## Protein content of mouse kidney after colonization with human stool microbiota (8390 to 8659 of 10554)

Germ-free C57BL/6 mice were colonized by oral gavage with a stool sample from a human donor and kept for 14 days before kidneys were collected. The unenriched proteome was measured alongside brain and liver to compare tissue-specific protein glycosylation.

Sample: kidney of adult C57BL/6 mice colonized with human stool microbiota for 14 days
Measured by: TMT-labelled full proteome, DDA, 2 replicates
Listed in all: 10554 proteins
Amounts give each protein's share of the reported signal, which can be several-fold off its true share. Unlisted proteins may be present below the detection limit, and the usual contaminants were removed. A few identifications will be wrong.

rank	symbol	protein name	amount (ppm)
8390	Zftraf1	Zinc finger TRAF-type-containing protein 1	2.8
8391	Lrrc4c	Leucine-rich repeat-containing protein 4C	2.8
8392	Nipal3	NIPA-like protein 3	2.8
8393	Scn9a	Sodium channel protein type 9 subunit alpha	2.8
8394	Dclk3	Serine/threonine-protein kinase DCLK3	2.8
8395	Tia1	Cytotoxic granule associated RNA binding protein TIA1	2.8
8396	Tbx2	T-box transcription factor TBX2	2.8
8397	Tk2	Thymidine kinase 2, mitochondrial	2.8
8398	Mmachc	Cyanocobalamin reductase / alkylcobalamin dealkylase	2.8
8399	Myo16	Unconventional myosin-XVI	2.8
8400	Ifngr1	Interferon gamma receptor 1	2.8
8401	Spry2	Protein sprouty homolog 2	2.8
8402	Alox5ap	Arachidonate 5-lipoxygenase-activating protein	2.8
8403	Cep68	Centrosomal protein of 68 kDa	2.8
8404	Abcg5	ATP-binding cassette sub-family G member 5	2.8
8405	Vamp5	Vesicle-associated membrane protein 5	2.8
8406	Ptpn14	Tyrosine-protein phosphatase non-receptor type 14	2.8
8407	Dnajb9	DnaJ homolog subfamily B member 9	2.8
8408	Pigu	GPI-anchor transamidase component PIGU	2.8
8409	Mdk	Midkine	2.8
8410	Znf280c	Zinc finger protein 280C	2.8
8411	Klhl20	Kelch-like protein 20	2.8
8412	Trmt44	Probable tRNA (uracil-O(2)-)-methyltransferase	2.8
8413	Lage3	EKC/KEOPS complex subunit Lage3	2.8
8414	Prr3	Proline-rich protein 3	2.8
8415	Phlda2	Pleckstrin homology-like domain family A member 2	2.8
8416	Nr1h3	Oxysterols receptor LXR-alpha	2.8
8417	Chst7	Carbohydrate sulfotransferase 7	2.7
8418	Tmem38a	Trimeric intracellular cation channel type A	2.7
8419	Pcdhac2	Protocadherin alpha C2	2.7
8420	Ilrun	Protein ILRUN	2.7
8421	Nufip1	FMR1-interacting protein NUFIP1	2.7
8422	Clk3	Dual specificity protein kinase CLK3	2.7
8423	Slc27a3	Long-chain fatty acid transport protein 3	2.7
8424	Ltv1	Protein LTV1 homolog	2.7
8425	Bpifa2	BPI fold-containing family A member 2	2.7
8426	Tti2	TELO2-interacting protein 2	2.7
8427	Ltbp4	Latent-transforming growth factor beta-binding protein 4	2.7
8428	Frs3	Fibroblast growth factor receptor substrate 3	2.7
8429	Glcci1	Glucocorticoid-induced transcript 1 protein	2.7
8430	Ubxn2a	UBX domain-containing protein 2A	2.7
8431	Msrb3	Methionine-R-sulfoxide reductase B3, mitochondrial	2.7
8432	Mafk	Transcription factor MafK	2.7
8433	Eif4e3	Eukaryotic translation initiation factor 4E type 3	2.7
8434	Cyp2c66	Cytochrome P450 2C66	2.7
8435	Orc4	Origin recognition complex subunit 4	2.7
8436	Zbtb16	Zinc finger and BTB domain-containing 16	2.7
8437	Ikbke	Inhibitor of nuclear factor kappa-B kinase subunit epsilon	2.7
8438	Rad17	Cell cycle checkpoint protein RAD17	2.7
8439	Klk4	Kallikrein-4	2.7
8440	Iffo1	Non-homologous end joining factor IFFO1	2.7
8441	Mzt2	Mitotic-spindle organizing protein 2	2.7
8442	Znf385b	Zinc finger protein 385B	2.7
8443	Pgap4	GPI-N-acetylgalactosamine transferase PGAP4	2.7
8444	Tnfaip1	BTB/POZ domain-containing adapter for CUL3-mediated RhoA degradation protein 2	2.7
8445	Bok	Bcl-2-related ovarian killer protein	2.7
8446	Tmem35a	Novel acetylcholine receptor chaperone	2.7
8447	Abhd17a	Alpha/beta hydrolase domain-containing protein 17A	2.7
8448	Hapln3	Hyaluronan and proteoglycan link protein 3	2.7
8449	Rpf1	Ribosome production factor 1	2.7
8450	Cyp2c55	Cytochrome P450 2C55	2.7
8451	Sumf1	Formylglycine-generating enzyme	2.7
8452	Igkv4-58	Immunoglobulin kappa variable 4-58	2.7
8453	Krt20	Keratin, type I cytoskeletal 20	2.7
8454	Dok1	Docking protein 1	2.7
8455	Cd55	Complement decay-accelerating factor, GPI-anchored	2.7
8456	Kcnt2	Potassium channel subfamily T member 2	2.7
8457	Hk3	Hexokinase-3	2.7
8458	Unc93b1	Protein unc-93 homolog B1	2.7
8459	Gon4l	GON-4-like protein	2.7
8460	Slit3	Slit homolog 3 protein	2.7
8461	Reck	Reversion-inducing cysteine-rich protein with Kazal motifs	2.7
8462	Spns1	Protein spinster homolog 1	2.7
8463	Med27	Mediator of RNA polymerase II transcription subunit 27	2.7
8464	Iglc2	Ig lambda-2 chain C region	2.7
8465	Kat5	Histone acetyltransferase KAT5	2.7
8466	Dync2i2	Cytoplasmic dynein 2 intermediate chain 2	2.7
8467	Mcts2	Malignant T-cell-amplified sequence 2	2.7
8468	Pik3cd	Phosphatidylinositol 4,5-bisphosphate 3-kinase catalytic subunit delta isoform	2.7
8469	Rnase4	Ribonuclease 4	2.7
8470	Mecom	Histone-lysine N-methyltransferase MECOM	2.7
8471	Stard3	StAR-related lipid transfer protein 3	2.7
8472	Acsm4	Acyl-coenzyme A synthetase ACSM4, mitochondrial	2.7
8473	Mitd1	MIT domain-containing protein 1	2.6
8474	Mid2	Probable E3 ubiquitin-protein ligase MID2	2.6
8475	Sufu	Suppressor of fused homolog	2.6
8476	Creg2	Protein CREG2	2.6
8477	Fam219b	Protein FAM219B	2.6
8478	Cd4	T-cell surface glycoprotein CD4	2.6
8479	Gtpbp2	GTP-binding protein 2	2.6
8480	Kcna6	Potassium voltage-gated channel subfamily A member 6	2.6
8481	Tie1	Tyrosine-protein kinase receptor Tie-1	2.6
8482	Taf12	Transcription initiation factor TFIID subunit 12	2.6
8483	Kcnc2	Voltage-gated potassium channel KCNC2	2.6
8484	Atxn7l3b	Ataxin-7-like protein 3B	2.6
8485	Tcaf1	TRPM8 channel-associated factor 1	2.6
8486	Cdk5r2	Cyclin-dependent kinase 5 activator 2	2.6
8487	Nxt2	NTF2-related export protein 2	2.6
8488	Dnajc4	DnaJ homolog subfamily C member 4	2.6
8489	Derl2	Derlin-2	2.6
8490	Txndc16	Thioredoxin domain-containing protein 16	2.6
8491	Cdk10	Cyclin-dependent kinase 10	2.6
8492	Ccdc102a	Coiled-coil domain-containing protein 102A	2.6
8493	Rpgrip1l	Protein fantom	2.6
8494	Bhmt2	S-methylmethionine--homocysteine S-methyltransferase BHMT2	2.6
8495	Exosc4	Exosome complex component RRP41	2.6
8496	Kiaa0232	Uncharacterized protein KIAA0232	2.6
8497	Dhx33	ATP-dependent RNA helicase DHX33	2.6
8498	Dgka	Diacylglycerol kinase alpha	2.6
8499	Mns1	Meiosis-specific nuclear structural protein 1	2.6
8500	C1qtnf4	Complement C1q tumor necrosis factor-related protein 4	2.6
8501	P2ry12	P2Y purinoceptor 12	2.6
8502	Cers4	Ceramide synthase 4	2.6
8503	Gnb3	Guanine nucleotide-binding protein G(I)/G(S)/G(T) subunit beta-3	2.6
8504	Tm6sf2	Transmembrane 6 superfamily member 2	2.6
8505	Uqcc4	Ubiquinol-cytochrome c reductase complex assembly factor 4	2.6
8506	Phf1	PHD finger protein 1	2.6
8507	Atg13	Autophagy-related protein 13	2.6
8508	Zc3h6	Zinc finger CCCH domain-containing protein 6	2.6
8509	Bop1	Ribosome biogenesis protein BOP1	2.6
8510	Ecscr	Endothelial cell-specific chemotaxis regulator	2.6
8511	Cetn4	Centrin-4	2.6
8512	Mrfap1	MORF4 family-associated protein 1	2.6
8513	Trappc6a	Trafficking protein particle complex subunit 6A	2.6
8514	Kcnj3	G protein-activated inward rectifier potassium channel 1	2.6
8515	Nek8	Serine/threonine-protein kinase Nek8	2.6
8516	Rcan3	Calcipressin-3	2.6
8517	Antxr1	Anthrax toxin receptor 1	2.6
8518	Mettl9	Protein-L-histidine N-pros-methyltransferase	2.6
8519	Polr1f	DNA-directed RNA polymerase I subunit RPA43	2.6
8520	Hcn3	Potassium/sodium hyperpolarization-activated cyclic nucleotide-gated channel 3	2.6
8521	Clmp	CXADR-like membrane protein	2.6
8522	Tmem231	Transmembrane protein 231	2.6
8523	Rnpc3	RNA-binding region-containing protein 3	2.6
8524	Nradd	Death domain-containing membrane protein NRADD	2.6
8525	Arhgap33	Rho GTPase-activating protein 33	2.6
8526	Gbp1	Guanylate-binding protein 1	2.6
8527	St18	Suppression of tumorigenicity 18 protein	2.6
8528	Pgcka1	PDCD10 and GCKIII kinases-associated protein 1	2.6
8529	Cluap1	Clusterin-associated protein 1	2.6
8530	Sema6d	Semaphorin-6D	2.6
8531	GOLGA7B	Golgin subfamily A member 7B	2.6
8532	Aagab	Alpha- and gamma-adaptin-binding protein p34	2.6
8533	Rnft2	RING finger and transmembrane domain-containing protein 2	2.6
8534	Uimc1	BRCA1-A complex subunit RAP80	2.6
8535	Adipor1	Adiponectin receptor protein 1	2.6
8536	Axin1	Axin-1	2.6
8537	Spp2	Secreted phosphoprotein 24	2.6
8538	Rnf112	RING finger protein 112	2.6
8539	Insyn2a	Inhibitory synaptic factor 2A	2.6
8540	Ccnd1	G1/S-specific cyclin-D1	2.6
8541	Pomk	Protein O-mannose kinase	2.6
8542	H2-DMb1	Class II histocompatibility antigen, M beta 1 chain	2.5
8543	Ankrd33b	Ankyrin repeat domain-containing protein 33B	2.5
8544	Cep85	Centrosomal protein of 85 kDa	2.5
8545	Tmem176a	Transmembrane protein 176A	2.5
8546	Prdm10	PR domain zinc finger protein 10	2.5
8547	Inip	SOSS complex subunit C	2.5
8548	Ttc14	Tetratricopeptide repeat protein 14	2.5
8549	Slc30a10	Calcium/manganese antiporter SLC30A10	2.5
8550	Gpatch2	G patch domain-containing protein 2	2.5
8551	Rnaseh2a	Ribonuclease H2 subunit A	2.5
8552	Adgra3	Adhesion G protein-coupled receptor A3	2.5
8553	Ttll7	Tubulin polyglutamylase TTLL7	2.5
8554	Dipk1b	Divergent protein kinase domain 1B	2.5
8555	Pcdh8	Protocadherin-8	2.5
8556	Sema5a	Semaphorin-5A	2.5
8557	Upp2	Uridine phosphorylase 2	2.5
8558	Slc7a13	Solute carrier family 7 member 13	2.5
8559	Zc3h3	Zinc finger CCCH domain-containing protein 3	2.5
8560	Gm11639	Predicted gene 11639	2.5
8561	Rasgrp1	RAS guanyl-releasing protein 1	2.5
8562	Rapgefl1	Rap guanine nucleotide exchange factor-like 1	2.5
8563	Usp45	Ubiquitin carboxyl-terminal hydrolase 45	2.5
8564	Ngrn	Neugrin	2.5
8565	Elk4	ETS domain-containing protein Elk-4	2.5
8566	Il33	Interleukin-33	2.5
8567	COA4	Cytochrome c oxidase assembly factor 4 homolog, mitochondrial	2.5
8568	Fbxo42	F-box only protein 42	2.5
8569	Lysmd3	LysM and putative peptidoglycan-binding domain-containing protein 3	2.5
8570	Gemin2	Gem-associated protein 2	2.5
8571	Ptprr	Receptor-type tyrosine-protein phosphatase R	2.5
8572	Ppp1r3d	Protein phosphatase 1 regulatory subunit	2.5
8573	Brat1	Integrator complex assembly factor BRAT1	2.5
8574	Rnf220	E3 ubiquitin-protein ligase Rnf220	2.5
8575	Slc35f1	Solute carrier family 35 member F1	2.5
8576	Topors	E3 ubiquitin-protein ligase Topors	2.5
8577	Erg	Transcriptional regulator ERG	2.5
8578	Scgn	Secretagogin	2.5
8579	Nagpa	N-acetylglucosamine-1-phosphodiester alpha-N-acetylglucosaminidase	2.5
8580	Klhl26	Kelch-like protein 26	2.5
8581	Gstp3	Glutathione S-transferase	2.5
8582	Mbd1	Methyl-CpG-binding domain protein 1	2.5
8583	Lbp	Lipopolysaccharide-binding protein	2.5
8584	Manea	Glycoprotein endo-alpha-1,2-mannosidase	2.5
8585	Pwwp3a	PWWP domain-containing DNA repair factor 3A	2.5
8586	Eri1	3'-5' exoribonuclease 1	2.5
8587	Zc3h8	Zinc finger CCCH domain-containing protein 8	2.5
8588	Dnajc27	DnaJ homolog subfamily C member 27	2.5
8589	Tmem185b	Transmembrane protein 185B	2.5
8590	Cldn1	Claudin-1	2.5
8591	Etfbkmt	Electron transfer flavoprotein beta subunit lysine methyltransferase	2.5
8592	Sec31b	Protein transport protein Sec31B	2.5
8593	Slc25a37	Mitoferrin-1	2.5
8594	Gpsm2	G-protein-signaling modulator 2	2.5
8595	Gla	Alpha-galactosidase A	2.5
8596	Dhx34	Probable ATP-dependent RNA helicase DHX34	2.5
8597	Syt4	Synaptotagmin-4	2.5
8598	Mob3c	MOB kinase activator 3C	2.5
8599	Slc30a2	Proton-coupled zinc antiporter SLC30A2	2.5
8600	Icoslg	ICOS ligand	2.5
8601	Cd14	Monocyte differentiation antigen CD14	2.5
8602	Tbc1d16	TBC1 domain family, member 16	2.5
8603	Ppp1r3f	Protein phosphatase 1 regulatory subunit 3F	2.4
8604	Gfra1	GDNF family receptor alpha-1	2.4
8605	Snip1	Smad nuclear-interacting protein 1	2.4
8606	Robo4	Roundabout homolog 4	2.4
8607	Ang	Angiogenin	2.4
8608	C1d	Nuclear nucleic acid-binding protein C1D	2.4
8609	Gm14743	Predicted gene 14743	2.4
8610	Trhde	Thyrotropin-releasing hormone-degrading ectoenzyme	2.4
8611	Slc38a9	Neutral amino acid transporter 9	2.4
8612	Mga	MAX gene-associated protein	2.4
8613	Col4a5	Col4a5 protein	2.4
8614	Slitrk4	SLIT and NTRK-like protein 4	2.4
8615	Paxx	Protein PAXX	2.4
8616	Med13	Mediator of RNA polymerase II transcription subunit 13	2.4
8617	Samd4a	Protein Smaug homolog 1	2.4
8618	Elovl4	Very long chain fatty acid elongase 4	2.4
8619	Sec14l3	SEC14-like 3 (S. cerevisiae)	2.4
8620	Slc2a8	Solute carrier family 2, facilitated glucose transporter member 8	2.4
8621	Crabp1	Cellular retinoic acid-binding protein 1	2.4
8622	Ldb1	LIM domain-binding protein 1	2.4
8623	Bmi1	Polycomb complex protein BMI-1	2.4
8624	Rassf6	Ras association domain-containing protein 6	2.4
8625	Adam15	Disintegrin and metalloproteinase domain-containing protein 15	2.4
8626	Ube2d1	Ubiquitin-conjugating enzyme E2 D1	2.4
8627	Ttc12	Tetratricopeptide repeat protein 12	2.4
8628	Polr1h	DNA-directed RNA polymerase I subunit RPA12	2.4
8629	Dnajc22	DnaJ homolog subfamily C member 22	2.4
8630	Atg4b	Cysteine protease ATG4B	2.4
8631	Phf23	PHD finger protein 23	2.4
8632	Mpnd	MPN domain-containing protein	2.4
8633	Tmc6	Transmembrane channel-like protein 6	2.4
8634	P01644	Ig kappa chain V-V region HP R16.7	2.4
8635	Kdm4a	Lysine-specific demethylase 4A	2.4
8636	Fam169b	Protein FAM169B	2.4
8637	Fcn1	Ficolin-1	2.4
8638	Stk35	Serine/threonine-protein kinase 35	2.4
8639	Mpg	DNA-3-methyladenine glycosylase	2.4
8640	Ubn2	Ubinuclein-2	2.4
8641	Trim8	E3 ubiquitin-protein ligase TRIM8	2.4
8642	P01843	Ig lambda-1 chain C region	2.4
8643	Fstl5	Follistatin-related protein 5	2.4
8644	Mmp19	Matrix metalloproteinase-19	2.4
8645	Cfp	Properdin	2.4
8646	Atf6	Cyclic AMP-dependent transcription factor ATF-6 alpha	2.4
8647	Akirin2	Akirin-2	2.4
8648	Slc43a3	Equilibrative nucleobase transporter 1	2.4
8649	Stmn4	Stathmin-4	2.4
8650	Rbis	Ribosomal biogenesis factor	2.4
8651	Tsr3	18S rRNA aminocarboxypropyltransferase	2.3
8652	Ap1s2	AP-1 complex subunit sigma-2	2.3
8653	Ighv14-2	Immunoglobulin heavy variable 14-2	2.3
8654	Tmem234	Transmembrane protein 234	2.3
8655	Sec61a2	Protein transport protein Sec61 subunit alpha isoform 2	2.3
8656	Prmt2	Protein arginine N-methyltransferase 2	2.3
8657	Fgfr1	Fibroblast growth factor receptor 1	2.3
8658	Ushbp1	Harmonin-binding protein USHBP1	2.3
8659	Cradd	Death domain-containing protein CRADD	2.3